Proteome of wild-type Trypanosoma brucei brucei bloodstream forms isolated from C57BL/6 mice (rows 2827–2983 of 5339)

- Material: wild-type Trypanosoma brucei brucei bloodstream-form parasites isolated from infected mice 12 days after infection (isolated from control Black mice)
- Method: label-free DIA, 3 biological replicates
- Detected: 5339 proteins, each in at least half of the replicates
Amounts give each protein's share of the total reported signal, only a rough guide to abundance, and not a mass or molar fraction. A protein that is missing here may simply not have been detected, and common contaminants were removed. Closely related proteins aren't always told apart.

rank	symbol	accession	protein name	matched species	amount (ppm)	seen in
2827	Igkv14-130	A0A075B5J7	Immunoglobulin kappa variable 14-130		20	3/3
2828	Tb927.3.2475	Tb927.3.2475:mRNA-p1	hypothetical protein		20	3/3
2829	Tb927.11.440	Tb927.11.440:mRNA-p1	SUI1 domain-containing protein		20	3/3
2830	Tb927.3.4380	Tb927.3.4380:mRNA-p1	sorting assembly machinery 50 kDa subunit, putative		20	3/3
2831	Tb927.4.2280	Tb927.4.2280:mRNA-p1	hypothetical protein, conserved		20	3/3
2832	Tb927.3.4260	Tb927.3.4260:mRNA-p1	Acetyl-CoA hydrolase		20	3/3
2833	Tb927.9.9750	Tb927.9.9750:mRNA-p1	membrane- trafficking protein, putative		20	3/3
2834	Tb927.6.1960	Tb927.6.1960:mRNA-p1	glycosyltransferase family 28 protein, putative		20	3/3
2835	Tb927.8.4620	Tb927.8.4620:mRNA-p1	small GTP-binding protein Rab7, putative		20	3/3
2836	Tb927.8.5950	Tb927.8.5950:mRNA-p1	mitogen-activated protein kinase kinase 4, putative		20	3/3
2837	Tb927.11.12950	Tb927.11.12950:mRNA-p1	ras-like small GTPase, putative		20	3/3
2838	Tb927.1.3220	Tb927.1.3220	TBC1 domain family member 20/GTPase, putative	Trypanosoma brucei	20	3/3
2839	Tb927.9.2160	Tb927.9.2160:mRNA-p1	hypothetical protein, conserved		20	3/3
2840	Tb927.10.9240	Tb927.10.9240:mRNA-p1	Tir chaperone protein (CesT) family, putative		20	3/3
2841	Tb927.8.4380	Tb927.8.4380:mRNA-p1	Archaic translocase of outer membrane 12 kDa subunit		20	3/3
2842	Tb927.10.5880	Tb927.10.5880:mRNA-p1	Cytoskeleton-associated protein 67 kDa		20	3/3
2843	Tb927.6.3000	Tb927.6.3000:mRNA-p1	sphingolipid delta 4 desaturase, putative		20	3/3
2844	Tb927.7.5720	Tb927.7.5720:mRNA-p1	WD40 repeat-containing protein		20	3/3
2845	Tb927.6.4010	Tb927.6.4010:mRNA-p1	Translation machinery associated TMA7, putative		20	3/3
2846	Tb927.11.10740	Tb927.11.10740:mRNA-p1	vacuolar sorting-associated protein-like, putative		20	3/3
2847	Tb927.2.2360	Tb927.2.2360:mRNA-p1	Ankyrin repeats (3 copies)/Zinc finger, C3HC4 type (RING finger), putative		20	3/3
2848	Tb927.7.530	Tb927.7.530:mRNA-p1	FYVE zinc finger, putative		20	3/3
2849	Tb927.9.13050	Tb927.9.13050:mRNA-p1	transport protein particle (TRAPP) subunit, putative		20	3/3
2850	Tb927.1.1960	Tb927.1.1960	chaperone protein DnaJ, putative	Trypanosoma brucei	20	3/3
2851	Ighv8-8	A0A0A6YXQ0	Immunoglobulin heavy variable 8-8	Mus musculus	20	3/3
2852	Tb927.10.360	Tb927.10.360:mRNA-p1	EF-hand domain pair, putative		20	3/3
2853	Tb927.10.1660	Tb927.10.1660:mRNA-p1	hypothetical protein, conserved		20	3/3
2854	Igkv4-70	A0A0B4J1I5	Immunoglobulin kappa chain variable 4-70	Mus musculus	20	3/3
2855	Tb927.11.3910	Tb927.11.3910:mRNA-p1	cAMP response protein 8		20	3/3
2856	Tb927.9.6880	Tb927.9.6880:mRNA-p1	cAMP-specific phosphodiesterase, putative		20	3/3
2857	Tb927.8.4910	Tb927.8.4910:mRNA-p1	hypothetical protein, conserved		20	3/3
2858	Tb927.10.14910	Tb927.10.14910:mRNA-p1	Sarcalumenin, putative		20	3/3
2859	Tb927.9.5650	Tb927.9.5650:mRNA-p1	E2-like ubiquitin-conjugation enzyme, putative		20	3/3
2860	Tb927.10.15430	Tb927.10.15430:mRNA-p1	Ankyrin repeats (3 copies), putative		20	3/3
2861	Tb927.4.630	Tb927.4.630:mRNA-p1	MICOS complex subunit MIC34		20	3/3
2862	Tb927.4.5220	Tb927.4.5220:mRNA-p1	hypothetical protein		20	3/3
2863	Tb927.7.730	Tb927.7.730:mRNA-p1	Component of motile flagella 49		20	3/3
2864	Tb927.6.3210	Tb927.6.3210:mRNA-p1	Adenylate kinase, nuclear		20	3/3
2865	Tb927.3.3640	Tb927.3.3640:mRNA-p1	bardet-biedl syndrome 7 protein		20	3/3
2866	Tb927.2.4510	Tb927.2.4510:mRNA-p1	cdc2-related kinase 9		20	3/3
2867	Tb927.10.2130	Tb927.10.2130:mRNA-p1	Vps51/Vps67, putative		20	3/3
2868	Tb927.3.2270	Tb927.3.2270:mRNA-p1	Clp1 family protein, putative		20	3/3
2869	Tb927.4.2390	Tb927.4.2390:mRNA-p1	ATP-dependent RNA helicase, putative		20	3/3
2870	Tb927.11.9780	Tb927.11.9780:mRNA-p1	Nucleoporin NUP119		20	3/3
2871	Tb927.3.2610	Tb927.3.2610:mRNA-p1	GPI inositol deacylase 2		20	3/3
2872	Tb927.7.5430	Tb927.7.5430:mRNA-p1	hypothetical protein, conserved		20	3/3
2873	Tb927.9.3000	Tb927.9.3000:mRNA-p1	cytidine deaminase		20	3/3
2874	Tb927.9.9580	Tb927.9.9580:mRNA-p1	tubulin tyrosine ligase protein, putative		20	3/3
2875	Tb927.11.13000	Tb927.11.13000:mRNA-p1	phospholipid-transporting ATPase, putative		20	3/3
2876	Tb927.11.15250	Tb927.11.15250:mRNA-p1	hypothetical protein, conserved		20	3/3
2877	Tb927.7.3490	Tb927.7.3490:mRNA-p1	synaptojanin, putative		20	3/3
2878	Tb927.6.4650	Tb927.6.4650:mRNA-p1	UV excision repair RAD23 protein, putative		20	3/3
2879	Tb927.11.10450	Tb927.11.10450:mRNA-p1	UDP-N-acetylglucosamine-dolichyl-phosphate N-acetylglucosaminephosphotransferase, putative		20	3/3
2880	Tb927.3.5640	Tb927.3.5640:mRNA-p1	nuclear transcription factor, putative		20	3/3
2881	Tb927.10.14880	Tb927.10.14880:mRNA-p1	centrosomal protein of 104 kDa		20	3/3
2882	Tb927.10.15170	Tb927.10.15170:mRNA-p1	hypothetical protein, conserved		20	3/3
2883	Tb927.10.14090	Tb927.10.14090:mRNA-p1	transporter, putative		20	3/3
2884	Tb11.v5.0397	Tb11.v5.0397.1-p1	ATP-dependent zinc metallopeptidase, putative		20	3/3
2885	Tb927.8.2230	Tb927.8.2230:mRNA-p1	Checkpoint protein HUS1, putative		20	3/3
2886	Tb927.7.1400	Tb927.7.1400:mRNA-p1	Tripartite Attachment Complex Protein 60		20	3/3
2887	Tb927.5.4030	Tb927.5.4030:mRNA-p1	U6 snRNA-associated Sm-like protein LSm7p		20	3/3
2888	Tb927.11.10900	Tb927.11.10900:mRNA-p1	Component of motile flagella 9		20	3/3
2889	Tb927.11.10210	Tb927.11.10210:mRNA-p1	hypothetical protein, conserved		20	3/3
2890	Tb927.8.5710	Tb927.8.5710:mRNA-p1	recombination initiation protein NBS1, putative		20	3/3
2891	Tb927.11.16120	Tb927.11.16120:mRNA-p1	kDNA associated protein KAP68		20	3/3
2892	Tb927.5.3070	Tb927.5.3070:mRNA-p1	Zinc finger, C3HC4 type (RING finger), putative		20	3/3
2893	Tb927.10.13250	Tb927.10.13250:mRNA-p1	WD40 repeat-containing protein		20	3/3
2894	Tb927.7.580	Tb927.7.580:mRNA-p1	GTP-binding protein, putative		20	3/3
2895	Tb927.9.13100	Tb927.9.13100:mRNA-p1	ankyrin repeat protein, putative		20	3/3
2896	Tb927.11.10770	Tb927.11.10770:mRNA-p1	VHS domain containing protein, putative		20	3/3
2897	Tb927.2.5200	Tb927.2.5200:mRNA-p1	hypothetical protein, conserved		20	3/3
2898	DHSp	Q4GZD1	Deoxyhypusine synthase regulatory subunit	Trypanosoma brucei	20	3/3
2899	Tb927.9.10490	Tb927.9.10490:mRNA-p1	Component of motile flagella 56		20	3/3
2900	Tb927.3.4410	Tb927.3.4410:mRNA-p1	pre-RNA processing PIH1/Nop17, putative		20	3/3
2901	Tb927.3.620	Tb927.3.620:mRNA-p1	ATP-dependent DEAD/H RNA helicase, putative		20	3/3
2902	Tb927.11.4030	Tb927.11.4030:mRNA-p1	hypothetical protein, conserved		20	3/3
2903	Tb927.9.6870	Tb927.9.6870:mRNA-p1	RNA-binding protein, putative		20	3/3
2904	Tb927.4.2640	Tb927.4.2640:mRNA-p1	hypothetical protein, conserved		20	3/3
2905	Tb927.3.2120	Tb927.3.2120:mRNA-p1	hypothetical protein, conserved		19	3/3
2906	Tb927.5.2640	Tb927.5.2640:mRNA-p1	nicotinamide/nicotinic acid mononucleotide adenylyltransferase		19	3/3
2907	Tb927.10.4990	Tb927.10.4990:mRNA-p1	cdc2-related kinase 3		19	3/3
2908	Tb927.9.3080	Tb927.9.3080:mRNA-p1	hypothetical protein, conserved		19	3/3
2909	Tb927.10.7810	Tb927.10.7810:mRNA-p1	Pre-rRNA-processing protein ESF1, putative		19	3/3
2910	Tb927.5.3660	Tb927.5.3660:mRNA-p1	hypothetical protein, conserved		19	3/3
2911	Tb11.v5.1013	Tb11.v5.1013.1-p1	Protein prenyltransferase alpha subunit repeat, putative		19	3/3
2912	Tb927.11.13070	Tb927.11.13070:mRNA-p1	O-phosphoseryl-tRNA(Sec) selenium transferase, putative		19	3/3
2913	Tb927.7.5820	Tb927.7.5820:mRNA-p1	Monooxygenase, putative		19	3/3
2914	Tb927.11.13870	Tb927.11.13870:mRNA-p1	uncharacterized protein, PH0010 family/AmmeMemoRadiSam system protein A, putative		19	3/3
2915	Tb927.7.7450	Tb927.7.7450:mRNA-p1	GTP-binding protein, putative		19	3/3
2916	Tb927.3.3230	Tb927.3.3230:mRNA-p1	NOL1/NOP2/sun family, putative		19	3/3
2917	Tb927.10.9510	Tb927.10.9510:mRNA-p1	hypothetical protein		19	3/3
2918	Tb11.v5.0330	Tb11.v5.0330.1-p1	THT1 - hexose transporter, putative		19	3/3
2919	Tb927.5.4110	Tb927.5.4110:mRNA-p1	hypothetical protein, conserved		19	3/3
2920	Tb927.11.13910	Tb927.11.13910:mRNA-p1	NADH dehydrogenase (ubiquinone) 1 alpha subcomplex subunit, putative		19	3/3
2921	Tb927.7.1220	Tb927.7.1220:mRNA-p1	hypothetical protein, conserved		19	3/3
2922	Tb927.8.5400	Tb927.8.5400:mRNA-p1	hypothetical protein, conserved		19	3/3
2923	Amy2a5	P00688	Pancreatic alpha-amylase 2a5	Mus musculus	19	3/3
2924	Tb927.9.8780	Tb927.9.8780:mRNA-p1	CCA tRNA nucleotidyltransferase		19	3/3
2925	Tb927.3.2110	Tb927.3.2110:mRNA-p1	Mitochondrial import inner membrane translocase subunit TIM50		19	3/3
2926	Tb927.3.4030	Tb927.3.4030:mRNA-p1	hypothetical protein, conserved		19	3/3
2927	Tb927.8.6280	Tb927.8.6280:mRNA-p1	cyclophilin-type peptidyl-prolyl cis-trans isomerase, putative		19	3/3
2928	Tb927.2.5860	Tb927.2.5860:mRNA-p1	hypothetical protein, conserved		19	3/3
2929	Tb927.11.9210	Tb927.11.9210:mRNA-p1	NOL1/NOP2/sun family, putative		19	3/3
2930	Tb927.3.3480	Tb927.3.3480:mRNA-p1	U2 small nuclear ribonucleoprotein B, putative		19	3/3
2931	Tb927.9.5240	Tb927.9.5240:mRNA-p1	mismatch repair protein MSH3, putative		19	3/3
2932	Tb927.11.9070	Tb927.11.9070:mRNA-p1	palmitoyl acyltransferase 4, putative		19	3/3
2933	Tb927.10.15350	Tb927.10.15350:mRNA-p1	histone H3 variant V		19	3/3
2934	Tb927.6.2050	Tb927.6.2050:mRNA-p1	Ribosome biogenesis regulatory protein RRS1		19	3/3
2935	Tb927.3.4760	Tb927.3.4760:mRNA-p1	dynamin-like protein 2		19	3/3
2936	Tb927.3.2350	Tb927.3.2350:mRNA-p1	PHD finger domain protein 6		19	3/3
2937	Tb927.3.4670	Tb927.3.4670:mRNA-p1	cdc2-related kinase 10, putative		19	3/3
2938	Tb927.8.5040	Tb927.8.5040:mRNA-p1	EMG1/NEP1 methyltransferase, putative		19	3/3
2939	Tb927.11.13900	Tb927.11.13900:mRNA-p1	Centrin-5		19	3/3
2940	Tb927.5.580	Tb927.5.580:mRNA-p1	prefoldin subunit, putative		19	3/3
2941	Tb927.11.15580	Tb927.11.15580:mRNA-p1	TFIIF-like transcription factor subunit 2		19	3/3
2942	Cfhr2	A0A668KLU9	Complement factor H-related 2	Mus musculus	19	3/3
2943	Tb927.4.2260	Tb927.4.2260:mRNA-p1	centrin-1		19	3/3
2944	Tb927.11.7360	Tb927.11.7360:mRNA-p1	palmitoyl acyltransferase 9, putative		19	3/3
2945	Tb927.11.4350	Tb927.11.4350:mRNA-p1	SUMO-interacting motif-containing protein		19	3/3
2946	Tb927.7.2350	Tb927.7.2350:mRNA-p1	hypothetical protein, conserved		19	3/3
2947	Tb927.2.4650	Tb927.2.4650:mRNA-p1	hypothetical protein, conserved		19	3/3
2948	Tb927.3.5470	Tb927.3.5470:mRNA-p1	protein phosphatase inhibitor 2, putative		19	3/3
2949	Tb927.10.4770	Tb927.10.4770:mRNA-p1	phosphatidylinositol-4-phosphate 5-kinase, putative		19	3/3
2950	Tb927.6.3610	Tb927.6.3610:mRNA-p1	SET domain protein 17		19	3/3
2951	Tb927.8.3000	Tb927.8.3000:mRNA-p1	hypothetical protein, conserved		19	3/3
2952	Tb927.11.6670	Tb927.11.6670:mRNA-p1	hypothetical protein, conserved		19	3/3
2953	Tb927.11.15630	Tb927.11.15630:mRNA-p1	NOL1/NOP2/sun family, putative		19	3/3
2954	Tb927.9.13060	Tb927.9.13060:mRNA-p1	btb/poz domain containing protein, putative		19	3/3
2955	Tb927.7.1380	Tb927.7.1380:mRNA-p1	hypothetical protein, conserved		19	3/3
2956	Tb927.7.230	Tb927.7.230:mRNA-p1	40S ribosomal protein S33, putative		19	3/3
2957	Tb927.8.7010	Tb927.8.7010:mRNA-p1	chaperone protein DnaJ, putative		19	3/3
2958	Tb927.11.10040	Tb927.11.10040:mRNA-p1	hypothetical protein, conserved		19	3/3
2959	Fabp4	P04117	Fatty acid-binding protein, adipocyte	Mus musculus	19	2/3
2960	Tb927.11.1670	Tb927.11.1670:mRNA-p1	cysteine desulfurase		19	3/3
2961	Tb927.4.310	Tb927.4.310:mRNA-p1	SPRY domain/HECT-domain (ubiquitin-transferase), putative		19	3/3
2962	Tb927.11.10940	Tb927.11.10940:mRNA-p1	hypothetical protein, conserved		19	3/3
2963	Tb927.4.1180	Tb927.4.1180.2:mRNA-p1	Programmed cell death protein 2, C-terminal putative domain containing protein, putative		19	3/3
2964	Tb927.10.3580	Tb927.10.3580:mRNA-p1	Mitochondrial SSU ribosomal protein, putative		19	3/3
2965	Tb927.5.3920	Tb927.5.3920:mRNA-p1	Peroxisome biogenesis factor 6		19	3/3
2966	Tb927.11.2510	Tb927.11.2510:mRNA-p1	NUC173 domain containing protein, putative		19	3/3
2967	Tb927.1.3050	Tb927.1.3050	tRNA (Uracil-5-)-methyltransferase, putative	Trypanosoma brucei	19	3/3
2968	Tb927.11.3260	Tb927.11.3260:mRNA-p1	mitochondrial DNA polymerase I protein D, putative		18	3/3
2969	Tb927.11.8180	Tb927.11.8180:mRNA-p1	hypothetical protein, conserved		18	3/3
2970	Tb927.3.1240	Tb927.3.1240:mRNA-p1	Serine/threonine-protein phosphatase 2A, putative		18	3/3
2971	Tb927.10.4520	Tb927.10.4520:mRNA-p1	6-phosphofructo-2-kinase/fructose-2,6-bisphosphatas, putative		18	3/3
2972	Tb927.11.12560	Tb927.11.12560:mRNA-p1	hypothetical protein		18	3/3
2973	Tb11.v5.0818	Tb11.v5.0818.1-p1	Peroxisome biogenesis protein 2, putative		18	3/3
2974	Tb927.2.4980	Tb927.2.4980:mRNA-p1	EMG1/NEP1 methyltransferase, putative		18	3/3
2975	Tb927.10.8920	Tb927.10.8920:mRNA-p1	ras-like small GTPase, putative		18	3/3
2976	Tb927.10.7960	Tb927.10.7960:mRNA-p1	hypothetical protein, conserved		18	3/3
2977	Tb927.11.6630	Tb927.11.6630:mRNA-p1	3-methylcrotonoyl-CoA carboxylase beta subunit, putative		18	3/3
2978	Tb927.8.920	Tb927.8.920:mRNA-p1	ubiquitin-conjugating enzyme E2, putative		18	3/3
2979	Tb927.3.3060	Tb927.3.3060:mRNA-p1	Purine-Responsive Element Binding Protein 2		18	3/3
2980	Tb927.11.10640	Tb927.11.10640:mRNA-p1	DNA-(apurinic or apyrimidinic site) lyase, putative		18	3/3
2981	Tb927.5.2520	Tb927.5.2520:mRNA-p1	TPR repeat, putative		18	3/3
2982	Tb927.2.2190	Tb927.2.2190:mRNA-p1	histone deacetylase 3		18	3/3
2983	Tb927.11.16020	Tb927.11.16020:mRNA-p1	RNA-binding protein, putative		18	3/3